**Homo sapiens KPNB1 – Importin subunit beta-1 (entries 1 to 269 of 1348)**

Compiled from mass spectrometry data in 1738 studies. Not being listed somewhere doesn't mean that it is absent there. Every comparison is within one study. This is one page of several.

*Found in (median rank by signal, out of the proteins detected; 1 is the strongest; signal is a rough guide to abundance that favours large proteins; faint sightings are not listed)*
  MDA-MB-231-LM2 cells  rank 41 of 5600 (1 study)
  Flp-In 293 cells  rank 54 of 7700 (1 study)
  HCC827 cells  rank 46 of 4500 (2 studies, 32 to 60)
  cultured breast cell line  rank 66 of 6900 (1 study)
  HEL92.1.7 cells  rank 61 of 5800 (1 study)
  MM6 cells  rank 64 of 5900 (1 study)
  H9 embryonic stem cells  rank 57 of 4600 (1 study)
  SK-N-BE(2) cells (Homo sapiens with Human alphaherpesvirus 3)  rank 64 of 5600 (1 study)
  Caco-2 cells  rank 59 of 4500 (7 studies, 35 to 570)
  MKL-1 cells (Homo sapiens with Merkel cell polyomavirus)  rank 55 of 3900 (1 study)
  SKM-1 cells  rank 69 of 6000 (1 study)
  JJN-3 cells  rank 82 of 8400 (1 study)
  HMC3 cells  rank 80 of 8100 (2 studies, 36 to 120)
  SET-2 cells  rank 71 of 5900 (1 study)
  NCI-H660 cells  rank 93 of 9500 (1 study)
  UT-7 cells  rank 75 of 5900 (1 study)
  low-grade serous ovarian cancer cells  rank 57 of 3400 (1 study)
  KG-1a cells  rank 76 of 6000 (1 study)
  A549 cells (Homo sapiens with Human adenovirus C serotype 5)  rank 77 of 5600 (1 study)
  COR-L24 cells  rank 95 of 8500 (1 study)
  lymphoblastoid cells  rank 62 of 3600 (2 studies, 38 to 86)
  ACH-3P cells  rank 53 of 2600 (1 study)
  RS4;11 cells  rank 80 of 5800 (1 study)
  UPMD2 cells  rank 61 of 3200 (1 study)
  Ewing sarcoma cells  rank 93 of 7300 (1 study)
  WaGa cells (Homo sapiens with Merkel cell polyomavirus)  rank 71 of 4200 (1 study)
  bladder cancer cell lines  rank 77 of 4900 (1 study)
  Kasumi-1 cells  rank 75 of 4500 (3 studies, 60 to 120)
  SK-HEP-1 cells  rank 68 of 3600 (1 study)
  Ewing sarcoma xenograft tumors (Homo sapiens with Mus musculus)  rank 85 of 5600 (1 study)
  GAMG cells  rank 96 of 7000 (2 studies, 91 to 100)
  SQ20B cells  rank 65 of 3200 (1 study)
  PC-3 cells  rank 88 of 5800 (10 studies, middle half 72 to 160)
  PL-21 cells  rank 88 of 5700 (1 study)
  SD-1 cells  rank 88 of 5700 (1 study)
  PSN1 cells  rank 110 of 8900 (1 study)
  A549 cells (Homo sapiens with Influenza B virus)  rank 86 of 5300 (1 study)
  iPSC-derived myoblasts  rank 90 of 5700 (1 study)
  JeKo-1 cells  rank 89 of 5500 (1 study)
  Mono-Mac-6 cells  rank 93 of 6000 (1 study)
  SKOV3-IP1 cells  rank 96 of 6300 (1 study)
  92-1 cells  rank 66 of 2900 (1 study)
  PLB-985 cells  rank 95 of 5900 (1 study)
  Patu-T cells  rank 65 of 2800 (1 study)
  Merkel cell carcinoma xenograft tumor (Homo sapiens with Mus musculus)  rank 130 of 11000 (1 study)
  HEK293 Flp-In cells  rank 120 of 8400 (1 study)
  Panc 10.05 cells  rank 93 of 5500 (1 study)
  DAOY cells  rank 98 of 5900 (2 studies, 75 to 120)
  HEK293T cells (Homo sapiens with Severe acute respiratory syndrome coronavirus 2)  rank 92 of 5200 (1 study)
  NB4 cells  rank 89 of 4900 (2 studies, 65 to 110)
  cultured cancer cells  rank 120 of 8300 (1 study)
  SIG-M5 cells  rank 99 of 5800 (1 study)
  EBC-1 cells  rank 92 of 5000 (2 studies, 59 to 120)
  medulloblastoma tumor  rank 120 of 8300 (1 study)
  KG-1 cells  rank 100 of 6000 (1 study)
  OCI-AML3 cells  rank 86 of 4300 (3 studies, 55 to 300)
  OCI-Ly1 cells  rank 120 of 7900 (1 study)
  UPMM3 cells  rank 75 of 3200 (1 study)
  VCaP cells  rank 110 of 6300 (2 studies, 79 to 130)
  mammary xenograft tumor (Homo sapiens with Mus musculus)  rank 120 of 8100 (1 study)
  UPMM2 cells  rank 74 of 3000 (1 study)
  KBM-7 cells  rank 120 of 7500 (1 study)
  OCI-AML2 cells  rank 99 of 5200 (2 studies, 88 to 110)
  ML-2 cells  rank 100 of 5800 (1 study)
  WM239A cells  rank 120 of 7200 (1 study)
  LX-2 cells  rank 120 of 7300 (2 studies, 66 to 170)
  MelJuSo cells  rank 98 of 5000 (2 studies, 61 to 140)
  A549-ACE2 cells (Homo sapiens with Severe acute respiratory syndrome coronavirus 2)  rank 110 of 5700 (3 studies, 82 to 240)
  HFF-1 cells (Homo sapiens with Human betaherpesvirus 5)  rank 100 of 5100 (1 study)
  OECM-1 cells  rank 120 of 6700 (1 study)
  EOL-1 cells  rank 110 of 5900 (1 study)
  glioma stem cells  rank 120 of 7000 (3 studies, 84 to 220)
  lentoid bodies  rank 140 of 8700 (1 study)
  NALM-6 cells  rank 130 of 8100 (1 study)
  ME-1 cells  rank 110 of 5800 (1 study)
  UM-UC-3 cells  rank 96 of 4100 (2 studies, 87 to 100)
  T-REx-293 cells  rank 130 of 7100 (2 studies, 71 to 180)
  iPSC-derived cardiac cells  rank 120 of 6800 (1 study)
  THP-1 macrophages (Homo sapiens with Vaccinia virus)  rank 130 of 7200 (1 study)
  iPSC-derived neuronal cells  rank 130 of 7600 (1 study)
  LS1034 cells  rank 130 of 7900 (1 study)
  acute myeloid leukemia cells  rank 99 of 4300 (1 study)
  293T cells (Homo sapiens with Severe acute respiratory syndrome coronavirus 2)  rank 130 of 7600 (1 study)
  OVCAR-8 cells  rank 120 of 6000 (3 studies, 90 to 150)
  MCF7-TR cells  rank 86 of 3100 (1 study)
  Huh7 xenograft tumor (Homo sapiens with Mus musculus)  rank 100 of 4400 (1 study)
  PNT1A cells  rank 110 of 5300 (1 study)
  tumor pericytes  rank 120 of 5600 (1 study)
  intestinal epithelial cell monolayers  rank 110 of 5500 (1 study)
  SH-SY5Y cells  rank 130 of 7100 (16 studies, middle half 110 to 220)
  A549-hACE2 cells (Homo sapiens with Severe acute respiratory syndrome coronavirus 2)  rank 130 of 6700 (1 study)
  SW1710 cells  rank 78 of 2500 (1 study)
  memory T cells  rank 120 of 5500 (1 study)
  293T cells  rank 120 of 5400 (2 studies, 100 to 130)
  H4 cells  rank 110 of 5100 (1 study)
  osteosarcoma cells  rank 130 of 7100 (1 study)
  A549-ACE2 cells  rank 120 of 5700 (3 studies, 85 to 230)
  naive pluripotent stem cells  rank 100 of 4300 (1 study)
  786-O cells  rank 64 of 1600 (3 studies, 53 to 140)
  placenta barrier model  rank 130 of 7000 (1 study)
  iPSC-derived neural cells  rank 150 of 8300 (1 study)
  IMR-90 cells  rank 140 of 7500 (1 study)
  JSQ-3 cells  rank 92 of 3300 (1 study)
  ERα-CALUX cells  rank 110 of 4700 (1 study)
  SeAx cells  rank 96 of 3500 (1 study)
  H4 neuroglioma cells  rank 96 of 3500 (1 study)
  MNT-1 cells  rank 120 of 5800 (2 studies, 36 to 210)
  medulloblastoma  rank 140 of 7700 (2 studies, 110 to 180)
  testis  rank 100 of 3900 (2 studies, 79 to 130)
  THP-1 cells (Homo sapiens with Semliki Forest virus)  rank 120 of 4900 (1 study)
  SW1990 cells  rank 140 of 7000 (1 study)
  HFE cells  rank 69 of 1700 (1 study)
  olfactory neuroepithelial cells  rank 92 of 2900 (1 study)
  liver sinusoidal endothelial cells  rank 140 of 6800 (1 study)
  DU145 cells  rank 140 of 6200 (2 studies, 90 to 180)
  GP2d cells  rank 140 of 6200 (1 study)
  MOLT-4 cells  rank 130 of 5600 (2 studies, 92 to 160)
  Huh7 cells (Homo sapiens with SARS coronavirus)  rank 140 of 6500 (1 study)
  A549-hACE2 cells  rank 140 of 6700 (1 study)
  activated CD4+ T cells  rank 100 of 3400 (1 study)
  SCaBER cells  rank 130 of 5400 (1 study)
  NCI-H1650 cells  rank 100 of 3300 (1 study)
  RH36 cells  rank 120 of 4300 (1 study)
  SW1463 cells  rank 160 of 8600 (1 study)
  dental pulp stem cells  rank 120 of 4400 (1 study)
  LPS141 cells  rank 140 of 6600 (1 study)
  iPSC-derived neural stem cells (Homo sapiens with Zika virus)  rank 69 of 1500 (1 study)
  PL45 cells  rank 89 of 2500 (1 study)
  neural stem cell spheroids  rank 92 of 2600 (1 study)
  C-28/I2 cells  rank 110 of 3800 (1 study)
  PeTa cells  rank 110 of 3700 (1 study)
  HEK293 cells  rank 130 of 5300 (54 studies, middle half 90 to 210)
  SCC13 cells  rank 120 of 4400 (1 study)
  OCI-AML5 cells  rank 140 of 5900 (1 study)
  A549 cells (Homo sapiens with Simian adenovirus Y25 with Severe acute respiratory syndrome coronavirus 2)  rank 140 of 6400 (1 study)
  LM3 cells  rank 130 of 5300 (1 study)
  Expi293F cells  rank 110 of 3400 (1 study)
  Caco-2 cells (Homo sapiens with Severe acute respiratory syndrome coronavirus 2)  rank 130 of 5100 (4 studies, 55 to 350)
  NCI-H929 cells  rank 170 of 8500 (1 study)
  giant cell tumor of bone cells  rank 150 of 7000 (1 study)
  HEL cells  rank 140 of 5500 (1 study)
  LS180 cells  rank 190 of 11000 (1 study)
  U-87 MG cells  rank 130 of 5200 (4 studies, 75 to 200)
  D283 Med cells  rank 180 of 9600 (1 study)
  1321N1 cells  rank 190 of 11000 (1 study)
  U937 cells  rank 140 of 5400 (6 studies, 100 to 240)
  B-ALL cells  rank 80 of 1800 (1 study)
  HLE-B3 cells  rank 130 of 4600 (1 study)
  induced pluripotent stem cells  rank 160 of 7000 (20 studies, middle half 120 to 210)
  neural stem cells  rank 170 of 8400 (2 studies, 98 to 250)
  SCC61 cells  rank 110 of 3300 (1 study)
  HUVEC-CS cells  rank 150 of 5900 (1 study)
  N/TERT keratinocytes  rank 130 of 4700 (1 study)
  A549 cells  rank 150 of 6200 (33 studies, middle half 140 to 290)
  iPS cells  rank 110 of 3400 (5 studies, 58 to 310)
  U251 cells  rank 140 of 5400 (3 studies, 46 to 300)
  2102Ep cells  rank 110 of 3200 (1 study)
  osteoblasts  rank 160 of 7100 (1 study)
  RC-K8 cells  rank 170 of 7800 (1 study)
  CHME3 cells  rank 120 of 3800 (1 study)
  organotypic epidermis  rank 160 of 6700 (1 study)
  A1847 cells  rank 130 of 4400 (1 study)
  cervical squamous cell carcinoma cells  rank 160 of 6300 (1 study)
  dermal microvascular endothelial cells  rank 160 of 6700 (2 studies, 120 to 210)
  RERF-LC-KJ cells  rank 120 of 3300 (1 study)
  induced regulatory T cells  rank 120 of 3500 (1 study)
  NT2-D1 cells  rank 140 of 4800 (1 study)
  U2OS cells  rank 140 of 4800 (20 studies, middle half 100 to 190)
  GSC456 glioblastoma stem cells  rank 170 of 7000 (1 study)
  ABC-1 cells  rank 120 of 3300 (1 study)
  LUHMES cells  rank 140 of 4700 (2 studies, 130 to 160)
  SNU-423 cells  rank 170 of 6600 (1 study)
  naive T cells  rank 160 of 5400 (1 study)
  EGI-1 cells  rank 160 of 5800 (1 study)
  THP-1 cells (Homo sapiens with Mycobacterium marinum)  rank 120 of 3100 (1 study)
  HSMM-C3 cells  rank 140 of 4100 (1 study)
  QBI-293 cells  rank 180 of 7000 (1 study)
  embryonic stem cells  rank 180 of 7100 (6 studies, 45 to 420)
  A375 cells  rank 160 of 5600 (16 studies, middle half 120 to 230)
  SNU-475 cells  rank 69 of 1000 (1 study)
  HFFF-TERT fibroblasts (Homo sapiens with human cytomegalovirus)  rank 160 of 5800 (1 study)
  ovarian clear cell carcinoma cells  rank 170 of 6100 (1 study)
  MRC-5 cells (Homo sapiens with Simian adenovirus Y25 with Severe acute respiratory syndrome coronavirus 2)  rank 170 of 5900 (1 study)
  hTERT RPE-1 cells  rank 180 of 7100 (3 studies, 76 to 390)
  MDA-MB-468 cells  rank 160 of 5600 (5 studies, 78 to 190)
  LNCaP-abl cells  rank 95 of 1900 (1 study)
  NBL-S cells  rank 140 of 3900 (1 study)
  SK-N-BE(2) cells  rank 180 of 6600 (2 studies, 68 to 290)
  HepAD38 cells  rank 150 of 4400 (1 study)
  kidney tubular epithelial cells  rank 220 of 9200 (1 study)
  HCT116 cells  rank 160 of 5100 (34 studies, middle half 120 to 220)
  pluripotent stem cell-derived neurons  rank 140 of 4100 (1 study)
  dermal lymphatic endothelial cells  rank 150 of 4600 (1 study)
  colon cancer cells  rank 180 of 6100 (1 study)
  SK-N-SH cells (Homo sapiens with Japanese encephalitis virus)  rank 130 of 3200 (1 study)
  LN-229 cells  rank 100 of 2000 (2 studies, 80 to 120)
  iPSC-derived neurons  rank 190 of 6800 (6 studies, 160 to 560)
  LNCaP cells  rank 160 of 5000 (8 studies, middle half 97 to 240)
  DLD-1 cells  rank 140 of 3800 (9 studies, middle half 93 to 180)
  enteroids  rank 180 of 6300 (1 study)
  fibroblasts (Homo sapiens with human cytomegalovirus)  rank 190 of 6600 (1 study)
  HCCLM3 cells  rank 180 of 5800 (1 study)
  CD34+ hematopoietic stem/progenitor cells  rank 190 of 7000 (1 study)
  UMRC-2 cells  rank 110 of 2400 (1 study)
  RD cells  rank 200 of 7700 (2 studies, 110 to 290)
  1BR3-hTERT cells  rank 200 of 7400 (1 study)
  astrocytes (Homo sapiens with Severe acute respiratory syndrome coronavirus 2)  rank 170 of 5600 (1 study)
  LP-1 cells  rank 210 of 8100 (1 study)
  U1 cells (Homo sapiens with Human immunodeficiency virus 1)  rank 190 of 6400 (1 study)
  H292 cells  rank 95 of 1700 (1 study)
  ECRF24 cells  rank 140 of 3300 (1 study)
  PANC-1 cells  rank 150 of 3800 (10 studies, middle half 130 to 180)
  pancreatic duct-like organoids  rank 170 of 5200 (2 studies, 120 to 220)
  internal thoracic artery endothelial cells  rank 130 of 3000 (1 study)
  OMM2.3 cells  rank 140 of 3300 (1 study)
  TEX cells  rank 200 of 6800 (1 study)
  cortical organoids  rank 160 of 4800 (5 studies, 98 to 730)
  HEK293T cells  rank 170 of 5100 (48 studies, middle half 98 to 240)
  triple-negative breast cancer cells  rank 110 of 2300 (1 study)
  BJ-5ta cells  rank 190 of 6400 (1 study)
  SK-N-SH cells  rank 140 of 3300 (1 study)
  MDA-MB-231 cells  rank 160 of 4100 (40 studies, middle half 120 to 250)
  ACHN cells  rank 140 of 3400 (1 study)
  urothelial tumor cells  rank 150 of 3700 (1 study)
  SGBS preadipocytes  rank 120 of 2600 (1 study)
  LM2 cells  rank 210 of 7400 (1 study)
  K562 cells  rank 190 of 5900 (24 studies, middle half 120 to 240)
  MEL202 R625G-DEG cells  rank 220 of 7900 (1 study)
  astrocytes (Homo sapiens with Human immunodeficiency virus 1 with Severe acute respiratory syndrome coronavirus 2)  rank 180 of 5600 (1 study)
  SK-N-SH cells (Homo sapiens with West Nile virus)  rank 140 of 3200 (1 study)
  iPSC-derived podocytes  rank 140 of 3400 (1 study)
  peripheral blood leukemia cells  rank 180 of 5600 (3 studies, 160 to 210)
  TT cells  rank 220 of 8100 (1 study)
  MIA PaCa-2 cells  rank 180 of 5100 (13 studies, middle half 150 to 180)
  SUIT-2 cells  rank 120 of 2300 (2 studies)
  ChiPS4 cells  rank 160 of 3900 (1 study)
  pericytes (Homo sapiens with Human immunodeficiency virus 1 with Severe acute respiratory syndrome coronavirus 2)  rank 200 of 6500 (1 study)
  A673 cells  rank 190 of 5900 (2 studies, 160 to 220)
  SW480 cells  rank 200 of 6500 (9 studies, middle half 170 to 260)
  BLM cells  rank 220 of 7700 (1 study)
  HEK293A cells  rank 170 of 4400 (1 study)
  A-498 cells  rank 190 of 5300 (2 studies, 150 to 220)
  hepatic stellate cells  rank 200 of 6400 (1 study)
  lens  rank 76 of 880 (2 studies, 75 to 76)
  VM-Cub-1 cells  rank 120 of 2400 (1 study)
  451Lu cells  rank 160 of 4000 (1 study)
  telencephalic organoids  rank 200 of 5900 (1 study)
  differentiated neural progenitor cells  rank 200 of 5900 (1 study)
  low-density neutrophils  rank 150 of 3200 (1 study)
  bronchial epithelial cells  rank 160 of 3700 (3 studies, 80 to 170)
  lung microvascular endothelial cells  rank 180 of 4600 (1 study)
  urothelial tumoroids  rank 160 of 3800 (1 study)
  OV81.2 cells  rank 220 of 7200 (1 study)
  bone marrow leukemic blasts  rank 120 of 2200 (1 study)
  HAP1 cells  rank 220 of 7000 (12 studies, middle half 120 to 260)
  NLF cells  rank 160 of 3600 (1 study)
  A2780 cells  rank 200 of 6100 (4 studies, 120 to 310)
  trophoblast stem cells  rank 190 of 5200 (2 studies, 94 to 280)
  bronchial epithelial cells (Homo sapiens with Severe acute respiratory syndrome-related coronavirus)  rank 190 of 5400 (1 study)
  bronchial epithelial cells (Homo sapiens with Severe acute respiratory syndrome coronavirus 2)  rank 190 of 5400 (1 study)
  HPDE cells  rank 130 of 2500 (1 study)
  bone marrow mesenchymal stem cells  rank 170 of 4000 (3 studies, 130 to 550)
  WPMY-1 cells  rank 150 of 3100 (1 study)
  NCI-H1975 cells  rank 200 of 5500 (2 studies, 140 to 260)
  T24 cells  rank 180 of 4400 (4 studies, 67 to 670)
  glioblastoma stem cells  rank 140 of 2900 (2 studies, 140 to 150)
  A431/CCKBR cells  rank 160 of 3500 (1 study)
  Calu-3 cells (Homo sapiens with Severe acute respiratory syndrome coronavirus 2)  rank 230 of 7400 (4 studies, 150 to 300)
  cancer-associated fibroblasts  rank 220 of 6700 (2 studies, 170 to 260)